== Rattus norvegicus Raver1 (Ribonucleoprotein PTB-binding 1) ==

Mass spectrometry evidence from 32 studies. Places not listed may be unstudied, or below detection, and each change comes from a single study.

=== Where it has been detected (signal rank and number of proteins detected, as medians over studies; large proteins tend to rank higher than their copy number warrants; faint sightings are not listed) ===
- thymus [no. 870 of 3800 (1 study)]
- heart primordium [no. 1200 of 7200 (1 study)]
- INS-1E cells [no. 1300 of 6300 (2 studies, 1100 to 1500)]
- primitive heart tube [no. 1500 of 7100 (1 study)]
- ovary [no. 930 of 2400 (1 study)]
- INS-1 cells [no. 1500 of 5000 (1 study)]
- spleen [no. 1200 of 2600 (1 study)]
- NR8383 cells [no. 2000 of 6000 (1 study)]
- PC12 cells [no. 1600 of 3600 (3 studies, 710 to 2200)]
- INS-1 832/13 cells [no. 1600 of 3200 (1 study)]
- cardiomyocytes [no. 2000 of 5500 (1 study)]
- RCS cells [no. 1700 of 3400 (1 study)]
- cultured neuronal cells [no. 2400 of 6300 (1 study)]
- submandibular gland [no. 2100 of 4700 (1 study)]
- astrocytes [no. 1800 of 3700 (1 study)]
- neurointermediate lobe of pituitary [no. 3000 of 7400 (2 studies, 2900 to 3000)]
- lung [no. 3100 of 7600 (2 studies, 2700 to 3400)]
- bone marrow mesenchymal stromal cells [no. 3000 of 7300 (1 study)]
- testis [no. 1900 of 2900 (3 studies, 1800 to 2000)]
- skeletal muscle [no. 2300 of 3400 (1 study)]
- atrial cardiomyocytes [no. 2600 of 4400 (1 study)]
- kidney [no. 3400 of 7300 (3 studies, 3000 to 4400)]
- glomerulus [no. 3500 of 6200 (1 study)]
- heart [no. 3600 of 6400 (3 studies, 2700 to 4400)]
- right atrium [no. 3800 of 5700 (1 study)]
- right ventricle [no. 3600 of 5300 (1 study)]
- left atrium [no. 3800 of 5600 (1 study)]
- kidney tubules [no. 3900 of 5900 (1 study)]
- spinal cord [no. 4300 of 6700 (2 studies, 4200 to 4400)]

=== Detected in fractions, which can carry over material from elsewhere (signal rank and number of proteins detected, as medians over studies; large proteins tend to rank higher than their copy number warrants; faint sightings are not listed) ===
- INS-1E cells, nucleus [no. 840 of 9300 (1 study)]
- INS-1E cells, membranes [no. 990 of 9300 (1 study)]

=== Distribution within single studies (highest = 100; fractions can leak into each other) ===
- testis 100, skeletal muscle 64, lung 56, kidney 50
- fractions of INS-1E cells: nucleus 100, membranes 50, whole 32, cytoplasm 3

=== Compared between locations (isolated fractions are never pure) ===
- Rattus norvegicus INS-1E cells; cytoplasm vs total lysate: 13-fold lower (n=3)
- Rattus norvegicus INS-1E cells; nucleus vs total lysate: 2.9-fold higher (n=3)
- Rattus norvegicus; testis vs kidney: 2-fold higher (n=4)